# Danio rerio Nuclear pore complex protein Nup133 (nup133)

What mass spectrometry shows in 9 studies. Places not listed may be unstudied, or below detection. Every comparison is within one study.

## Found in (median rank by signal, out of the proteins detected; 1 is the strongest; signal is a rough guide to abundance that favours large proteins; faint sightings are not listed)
sperm — rank 660 of 4700 (1 study)
embryo — rank 1100 of 5700 (2 studies, 910 to 1300)
PAC2 cells — rank 1600 of 6400 (1 study)
retina — rank 760 of 1300 (1 study)
larva — rank 2200 of 6000 (1 study)
atrium — rank 2500 of 5300 (1 study)
liver — rank 2500 of 5200 (1 study)
larval trunk — rank 2900 of 6800 (1 study)
ventricle — rank 2900 of 5000 (1 study)